## EIF5A, Eukaryotic translation initiation factor 5A-1, Equus caballus

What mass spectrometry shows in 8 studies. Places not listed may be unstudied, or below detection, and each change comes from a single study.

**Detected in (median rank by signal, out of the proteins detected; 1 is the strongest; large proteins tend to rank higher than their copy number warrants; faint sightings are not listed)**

* left atrium | rank 310 of 3800 (2 studies, 260 to 350)
* left ventricle | rank 310 of 3600 (2 studies, 220 to 390)
* right ventricle | rank 360 of 4600 (1 study)
* right atrium | rank 350 of 3900 (2 studies, 260 to 430)
* myofibroblasts | rank 340 of 3200 (1 study)
* endometrium | rank 330 of 2000 (1 study)
* synovial fluid | rank 240 of 670 (1 study)
* yolk sac fluid | rank 270 of 660 (1 study)
* common digital extensor tendon | rank 700 of 3800 (1 study)
* superficial digital flexor tendon | rank 830 of 4600 (1 study)
* deep digital flexor tendon | rank 890 of 3900 (1 study)
* articular cartilage | rank 1400 of 3000 (1 study)